## Nebulin (NEB) in Sus scrofa

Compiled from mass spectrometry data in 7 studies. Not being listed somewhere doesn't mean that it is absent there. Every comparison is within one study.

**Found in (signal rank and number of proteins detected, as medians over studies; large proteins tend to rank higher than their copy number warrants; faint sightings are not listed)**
* vocal fold | #7 of 1600 (1 study)
* skeletal muscle | #23 of 780 (1 study)
* skeletal muscle | #39 of 1900 (2 studies, 17 to 61)
* longissimus dorsi muscle | #130 of 5100 (1 study)
* fermented sausage (Sus scrofa with Lactococcus lactis) | #190 of 1900 (1 study)

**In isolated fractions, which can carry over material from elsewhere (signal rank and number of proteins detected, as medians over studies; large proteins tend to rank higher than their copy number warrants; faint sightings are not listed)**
* meat exudate, peptides below 10 kDa | #3 of 99 (1 study)

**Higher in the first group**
* 6 months vs 0 months old, large-body Lijiang pigs — longissimus dorsi muscle of large-body Lijiang pigs — 5.5x (n=3)
* 6 months vs 0 months old, small-body Lijiang pigs — longissimus dorsi muscle of small-body Lijiang pigs — 5.9x (n=3)

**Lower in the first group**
* storage at -2 C for 25 days vs fresh — exudate from pork longissimus lumborum muscle, peptides below 10 kDa — 13x (n=3)
* storage at 4 C for 15 days vs fresh — exudate from pork longissimus lumborum muscle, peptides below 10 kDa — 11x (n=3)
* storage at 10 C for 72 hours vs fresh — exudate from pork longissimus lumborum muscle, peptides below 10 kDa — 2.6x (n=3)
* storage at 25 C for 15 hours vs fresh — exudate from pork longissimus lumborum muscle, peptides below 10 kDa — 23x (n=3)
* Duchenne muscular dystrophy model (DMD exon 52 deletion) vs wild type — skeletal muscle (tibialis cranialis) of 3.5-month-old pigs — 2.1x (n=3)